Title: Mus musculus Gtf2f1 (General transcription factor IIF subunit 1) [Q3THK3] (entries 1 to 158 of 317)

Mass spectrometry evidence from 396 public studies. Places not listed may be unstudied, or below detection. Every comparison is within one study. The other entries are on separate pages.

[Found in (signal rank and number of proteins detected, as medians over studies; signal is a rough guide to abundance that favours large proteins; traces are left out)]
- activated CD4+ T cells: rank 550 of 4600 (2 studies, 520 to 580)
- E0771 cells: rank 780 of 6000 (1 study)
- CGR8 cells: rank 830 of 6000 (1 study)
- induced regulatory T cells: rank 730 of 3800 (1 study)
- BMA3.1A7 cells: rank 940 of 5500 (1 study)
- IMG microglial cells: rank 1100 of 7700 (2 studies, 1000 to 1200)
- spermatocytes: rank 1100 of 7000 (1 study)
- MIN6 cells: rank 1200 of 8300 (1 study)
- naive CD8+ T cells: rank 960 of 4700 (2 studies, 900 to 1000)
- lung tumor-derived cells: rank 640 of 1800 (1 study)
- blood progenitor cells: rank 1400 of 8300 (1 study)
- activated splenocytes: rank 1100 of 5000 (1 study)
- pluripotent stem cells: rank 1300 of 7000 (1 study)
- CD8+ T cells: rank 1300 of 6500 (15 studies, middle half 1100 to 1500)
- spleen T cells: rank 970 of 3300 (1 study)
- leukemia stem cells: rank 1300 of 6100 (2 studies, 1200 to 1500)
- lymph node T cells: rank 1400 of 7000 (1 study)
- Hoxb8-FL cells: rank 900 of 2600 (1 study)
- spermatogonia: rank 1400 of 5900 (2 studies, 1000 to 1700)
- BV-2 cells: rank 1400 of 6000 (5 studies, 890 to 1600)
- T cells: rank 1300 of 5100 (4 studies, 760 to 2000)
- muscle satellite cells: rank 980 of 2700 (1 study)
- Pfa1 embryonic fibroblasts: rank 830 of 1900 (1 study)
- immortalized bone marrow-derived macrophages: rank 1300 of 4400 (5 studies, 790 to 2200)
- CD4+ T cells: rank 1600 of 7100 (7 studies, 1300 to 2200)
- hepatoma cells: rank 1900 of 8600 (1 study)
- cardiac endothelial cells: rank 940 of 2100 (1 study)
- ML-1 cells: rank 1700 of 7000 (1 study)
- preCFU-E bone marrow progenitors: rank 1400 of 4400 (1 study)
- bone marrow pro/pre-B cells: rank 1300 of 4200 (1 study)
- MutuDC cells: rank 1700 of 6400 (1 study)
- cytotoxic T cells: rank 1700 of 6600 (5 studies, 1100 to 2000)
- pre-B cells: rank 1100 of 3000 (2 studies, 700 to 1600)
- natural killer cells: rank 1400 of 4600 (2 studies, 1300 to 1600)
- activated B cells: rank 1900 of 7800 (2 studies, 1600 to 2100)
- naive CD4+ T cells: rank 1300 of 3800 (3 studies, 1200 to 1500)
- lineage-negative bone marrow cells: rank 1300 of 4000 (1 study)
- B cells: rank 1700 of 6000 (3 studies, 1600 to 2700)
- cortical cultures: rank 720 of 1100 (1 study)
- gastruloids: rank 1500 of 5000 (1 study)
- Hoxb8 progenitor cells: rank 1500 of 4800 (1 study)
- MPC3 cells: rank 1100 of 2500 (1 study)
- retina: rank 1500 of 4500 (10 studies, middle half 1100 to 2100)
- J774A.1 cells: rank 1700 of 5900 (1 study)
- kidney abscess (Mus musculus with Staphylococcus aureus): rank 1000 of 2100 (1 study)
- embryonic stem cells: rank 1600 of 5000 (25 studies, middle half 1300 to 1700)
- Th17 cells: rank 1500 of 4600 (2 studies, 1300 to 1800)
- round spermatids: rank 1800 of 6100 (2 studies, 1400 to 2100)
- embryonic fibroblasts: rank 1800 of 6400 (21 studies, middle half 1600 to 2600)
- thymus: rank 2100 of 7800 (3 studies, 1300 to 2300)
- forebrain excitatory neurons: rank 1600 of 4700 (1 study)
- neural stem cells: rank 1800 of 6000 (2 studies, 1600 to 2000)
- marginal zone B cells: rank 1600 of 4900 (1 study)
- splenic marginal zone B cells: rank 1600 of 4900 (1 study)
- small cell lung cancer cells: rank 1800 of 5700 (1 study)
- activated T cells: rank 1100 of 2300 (1 study)
- Th2 cells: rank 2000 of 7200 (2 studies, 1900 to 2100)
- fetal liver HSPCs: rank 1500 of 3800 (1 study)
- hematopoietic progenitor cells: rank 2000 of 6600 (1 study)
- γδT17 cells: rank 1900 of 6100 (1 study)
- spinal cord macrophages: rank 2300 of 8400 (1 study)
- neural retina: rank 2000 of 6200 (2 studies, 1500 to 2500)
- abscess interface (Mus musculus with Staphylococcus aureus): rank 1200 of 2200 (1 study)
- spleen B cells: rank 1900 of 5900 (2 studies, 1700 to 2100)
- mammary tumor cells: rank 1300 of 2700 (1 study)
- preMegE bone marrow progenitors: rank 1600 of 4200 (1 study)
- AML cells: rank 1900 of 5600 (1 study)
- Hepa 1-6 cells: rank 2000 of 6100 (2 studies, 1800 to 2300)
- immortalized macrophages: rank 1500 of 3400 (2 studies, 1200 to 1900)
- anterior presomitic mesoderm: rank 2300 of 7500 (1 study)
- somites: rank 2300 of 7500 (1 study)
- B16 cells: rank 2000 of 5600 (1 study)
- peritoneal exudate cells: rank 1800 of 4700 (1 study)
- iKras PDAC cells: rank 1900 of 5100 (1 study)
- posterior presomitic mesoderm: rank 2300 of 7400 (1 study)
- RAW264.7 cells: rank 1900 of 5100 (4 studies, 1100 to 3500)
- C2C12 cells: rank 2100 of 6100 (2 studies, 1700 to 2400)
- head: rank 2000 of 5800 (1 study)
- Pfa1 cells: rank 1700 of 4100 (1 study)
- pancreas: rank 2300 of 7400 (2 studies, 1400 to 3200)
- fibroblasts: rank 2100 of 6400 (2 studies, 1900 to 2400)
- Neuro-2a cells: rank 2300 of 6900 (3 studies, 1900 to 3400)
- embryo: rank 2100 of 5700 (1 study)
- ovary: rank 2400 of 7900 (1 study)
- neuroblastoma tumor: rank 2500 of 8200 (2 studies, 1700 to 3200)
- pancreatic cancer organoids: rank 2000 of 5100 (1 study)
- blastocyst: rank 1800 of 4400 (3 studies, 1700 to 1900)
- blood basophils: rank 1700 of 3700 (1 study)
- bEnd.3 cells: rank 2000 of 5300 (2 studies, 1900 to 2200)
- cancer-associated fibroblasts: rank 2100 of 5500 (1 study)
- embryonic cerebral cortex: rank 2200 of 6200 (2 studies, 2200 to 2300)
- spinal cord stem cell cultures: rank 2500 of 7700 (1 study)
- neocortex: rank 2000 of 5100 (1 study)
- embryo head: rank 2400 of 7400 (1 study)
- NIH-3T3 cells: rank 2000 of 4900 (7 studies, 1400 to 2400)
- skeletal muscle: rank 2100 of 5100 (4 studies, 1700 to 4100)
- hematopoietic stem cells: rank 2100 of 5100 (2 studies, 740 to 3400)
- CLU177 cells: rank 1900 of 4100 (1 study)
- kidney cortex: rank 1200 of 1800 (1 study)
- peritoneal macrophages: rank 2400 of 6800 (1 study)
- mast cells: rank 2400 of 6600 (1 study)
- lens: rank 1700 of 3200 (1 study)
- LLC cells: rank 2200 of 5500 (1 study)
- kidney medullary cells: rank 2000 of 4200 (1 study)
- right ventricle: rank 2100 of 5100 (1 study)
- skin fibroblasts: rank 2200 of 5400 (1 study)
- cortical neurons: rank 2400 of 6200 (4 studies, 1300 to 3000)
- MEF cells: rank 2200 of 5100 (1 study)
- spleen: rank 2600 of 7000 (10 studies, middle half 2100 to 3000)
- cortical neurons (Mus musculus with West Nile virus): rank 2100 of 4800 (1 study)
- femur: rank 2400 of 6200 (1 study)
- bone marrow-derived macrophages: rank 2400 of 6200 (8 studies, middle half 2300 to 2600)
- intestinal organoids: rank 2300 of 5300 (2 studies, 2100 to 2500)
- pancreatic cancer cells: rank 2700 of 7100 (1 study)
- mIMCD-3 cells: rank 2200 of 5100 (2 studies, 1500 to 3000)
- cortical GFP-negative cells: rank 2000 of 3900 (2 studies, 1900 to 2100)
- bone marrow neutrophils: rank 2000 of 3700 (2 studies, 1900 to 2000)
- Ba/F3 cells: rank 2300 of 4900 (3 studies, 1400 to 3100)
- lung tumor: rank 2300 of 5000 (2 studies, 2100 to 2500)
- inhibitory forebrain neurons: rank 2000 of 3800 (1 study)
- Hoxb8-derived macrophages: rank 2300 of 5100 (2 studies, 2200 to 2500)
- Paneth cells: rank 2200 of 4600 (1 study)
- intestine: rank 2900 of 7800 (2 studies, 2800 to 3000)
- AML12 cells: rank 2500 of 5800 (2 studies, 2200 to 2900)
- testis: rank 2700 of 6600 (6 studies, 1600 to 3700)
- B16-F10 cells: rank 2800 of 7400 (1 study)
- primary hepatocytes: rank 2300 of 4900 (2 studies, 2000 to 2600)
- Paneth cells (Mus musculus with Salmonella enterica): rank 2200 of 4600 (1 study)
- 8-cell embryo: rank 2100 of 3900 (2 studies, 1700 to 2500)
- LM3 cells: rank 2600 of 5800 (1 study)
- RAW264.7 cells (Mus musculus with Streptococcus suis): rank 1800 of 2800 (1 study)
- forearm bone: rank 2700 of 6400 (1 study)
- bone marrow: rank 3000 of 7600 (2 studies, 2800 to 3200)
- pelvis: rank 2700 of 6100 (1 study)
- kidney glomerulus: rank 3200 of 8800 (1 study)
- cultured microglia: rank 2900 of 7000 (1 study)
- tenocytes: rank 2700 of 6200 (1 study)
- colon epithelial cells: rank 2600 of 5800 (4 studies, 1800 to 3300)
- forebrain: rank 3000 of 7600 (1 study)
- spinal cord: rank 2900 of 6900 (1 study)
- reprogrammed hepatocytes: rank 2100 of 3800 (1 study)
- lung neutrophils: rank 2300 of 4200 (1 study)
- splenic red pulp macrophages: rank 2900 of 6400 (1 study)
- bone marrow monocytes: rank 2300 of 4100 (1 study)
- lung adenocarcinoma cells: rank 2700 of 5500 (1 study)
- colon (Mus musculus with Citrobacter rodentium): rank 2500 of 4700 (1 study)
- spinal cord neural stem cells: rank 2700 of 5400 (1 study)
- microglia: rank 2800 of 6100 (8 studies, middle half 2200 to 3400)
- preosteoclasts: rank 2700 of 5600 (1 study)
- N9 microglia: rank 2900 of 6300 (1 study)
- liver sinusoidal endothelial cells: rank 2900 of 6500 (1 study)
- muscle-tendon junction: rank 2200 of 3400 (1 study)
- pancreatic islets: rank 3200 of 7200 (4 studies, 3000 to 3800)
- colon: rank 3500 of 8800 (3 studies, 3000 to 4400)
- podocytes: rank 3200 of 7400 (1 study)
- large intestine: rank 3200 of 7300 (1 study)
- diaphragm: rank 2900 of 6100 (1 study)
- paw skin: rank 3100 of 6900 (2 studies, 2800 to 3500)